TG 48:6

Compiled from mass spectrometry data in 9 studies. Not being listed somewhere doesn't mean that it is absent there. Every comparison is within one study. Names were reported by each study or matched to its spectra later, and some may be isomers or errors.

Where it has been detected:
- blood plasma (Homo sapiens)	2 studies
- blood serum (Homo sapiens)	1 study
- basal ganglia (Mus musculus)	1 study
- cerebellum (Mus musculus)	1 study
- cerebral cortex (Mus musculus)	1 study
- hippocampus (Mus musculus)	1 study
- hypothalamus (Mus musculus)	1 study
- medulla (Mus musculus)	1 study
- midbrain (Mus musculus)	1 study
- olfactory bulb (Mus musculus)	1 study
- pons (Mus musculus)	1 study
- thalamus (Mus musculus)	1 study
- blood serum (Mus musculus)	1 study
- inguinal adipose tissue (Mus musculus)	1 study
- perigonadal adipose tissue (Mus musculus)	1 study
- MC38 tumor (Mus musculus)	1 study
- visceral adipose tissue (Mus musculus)	1 study
- blood serum (Rattus norvegicus)	1 study

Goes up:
- blood plasma of healthy adults in a meal-challenge crossover study; GLA-rich borage oil meal vs control fat meal, both at 2 h: 22× (n=20)
- blood plasma of healthy adults in a meal-challenge crossover study; GLA-rich borage oil meal vs control fat meal, both at 4 h: 21× (n=20)
- blood plasma of healthy adults in a meal-challenge crossover study; 2 h after GLA-rich meal vs fasting baseline: 36× (n=22)
- blood plasma of healthy adult volunteers; 2 h vs 0 h after a gamma-linolenic acid (borage oil) meal: 23× (n=22)
- blood plasma of healthy adult volunteers; 4 h vs 0 h after a gamma-linolenic acid (borage oil) meal: 19× (n=22)
- blood plasma of healthy adult volunteers; gamma-linolenic acid (borage oil) meal vs control-fat meal, 2 h after the meal: 15× (n=20)
- blood plasma of healthy adult volunteers; gamma-linolenic acid (borage oil) meal vs control-fat meal, 4 h after the meal: 16× (n=20)
- blood plasma of healthy adults; 2 h after GLA-rich borage oil meal vs before the meal: 22× (n=22)
- blood plasma of healthy adults; 4 h after GLA-rich borage oil meal vs before the meal: 19× (n=22)
- blood plasma of healthy adults; GLA-rich borage oil meal vs control fat meal, both 2 h after the meal: 22× (n=20)
- blood plasma of healthy adults; GLA-rich borage oil meal vs control fat meal, both 4 h after the meal: 20× (n=20)
- blood plasma of healthy adults; 2 h vs 0 h after gamma-linolenic acid fat meal: 27× (n=22)
- blood plasma of healthy adults; 4 h vs 0 h after gamma-linolenic acid fat meal: 21× (n=22)
- blood plasma of healthy adults; gamma-linolenic acid fat meal vs control fat meal, 2 h after the meal: 17× (n=20)
- blood plasma of healthy adults; gamma-linolenic acid fat meal vs control fat meal, 4 h after the meal: 16× (n=20)
- blood plasma of healthy adults; gamma-linolenic acid-rich fat vs control fat meal, 2 h after the meal: 13× (n=20)
- blood plasma of healthy adult volunteers; GLA fat meal (2 h) vs control fat meal (2 h): 300× (n=20)
- blood plasma of healthy adult volunteers; GLA fat meal (4 h) vs control fat meal (4 h): 170× (n=20)
- blood plasma of healthy adult volunteers; 2 h after GLA fat meal vs baseline: 460× (n=22)
- blood plasma of healthy adult volunteers; 4 h after GLA fat meal vs baseline: 380× (n=22)
- blood plasma of healthy adult humans; 4 h vs 0 h after control fat meal: 2.7× (n=20)
- blood plasma of healthy adult humans; 2 h vs 0 h after gamma-linolenic acid fat meal: 110× (n=22)
- blood plasma of healthy adult humans; 4 h vs 0 h after gamma-linolenic acid fat meal: 88× (n=22)
- blood plasma of healthy adult humans; gamma-linolenic acid fat meal vs control fat meal, at 2 h: 53× (n=20)
- blood plasma of healthy adult humans; gamma-linolenic acid fat meal vs control fat meal, at 4 h: 35× (n=20)
- blood plasma of healthy adults; GLA-rich borage oil meal vs control fat meal, 2 h after the meal: 100× (n=20)
- blood plasma of healthy adults; GLA-rich borage oil meal vs control fat meal, 4 h after the meal: 77× (n=20)
- blood plasma of healthy adults; 2 h after GLA-rich borage oil meal vs before the meal: 230× (n=22)
- blood plasma of healthy adults; 4 h after GLA-rich borage oil meal vs before the meal: 180× (n=22)
- blood plasma of healthy adults; gamma-linolenic acid (borage oil) meal vs control fat meal, both at 2 h: 17× (n=20)
- blood plasma of healthy adults; gamma-linolenic acid (borage oil) meal vs control fat meal, both at 4 h: 17× (n=20)
- blood plasma of healthy adults; 4 h after gamma-linolenic acid (borage oil) meal vs before the meal: 11× (n=22)
- plasma of female mice with experimental autoimmune encephalomyelitis; lauric acid-rich diet vs normal chow, both with vehicle: 210× (n=9)

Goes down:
- serum of adult male and female Sprague-Dawley rats; repeated closed-head impacts vs sham, 4 h after: 2.3× (n=11)
- serum of adult mice; fasted vs fed in TgL mice after tamoxifen: 3.8× (n=4)